== Thrombospondin-4 (Thbs4) in Rattus norvegicus ==

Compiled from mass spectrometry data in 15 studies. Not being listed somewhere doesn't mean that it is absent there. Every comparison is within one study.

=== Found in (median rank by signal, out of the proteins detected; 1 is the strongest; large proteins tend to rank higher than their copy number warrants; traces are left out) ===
  tendon | no. 13 of 220 (1 study)
  periodontal ligament | no. 30 of 600 (1 study)
  cerebrospinal fluid | no. 240 of 990 (1 study)
  cochlea | no. 580 of 2000 (1 study)
  tibialis anterior muscle | no. 370 of 640 (1 study)
  muscle | no. 720 of 1400 (1 study)
  plantaris muscle | no. 650 of 1100 (1 study)
  primitive heart tube | no. 1800 of 7100 (1 study)
  kidney | no. 3200 of 6200 (2 studies, 2300 to 4100)
  heart | no. 3300 of 5700 (2 studies, 3100 to 3500)
  bone marrow mesenchymal stromal cells | no. 4800 of 7300 (1 study)

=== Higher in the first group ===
  6 h after oleic acid vs before treatment — lung tissue of rats — 2.1× (n=3)

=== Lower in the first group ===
  angiotumoroid (tumor cells plus microvascular fragments) vs tumor cell spheroid — angiotumoroids of primary rat breast tumor cells co-cultured with adipose-derived microvascular fragments in low-attachment culture vs spheroids of primary rat breast tumor cells grown in low-attachment culture — 2.6× (n=4)

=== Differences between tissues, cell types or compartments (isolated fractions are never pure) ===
  skeletal muscle vs liver, both fresh frozen — Rattus norvegicus — quantified only in muscle frozen (n=4)
  testis vs kidney — Rattus norvegicus — quantified only in kidney (n=4)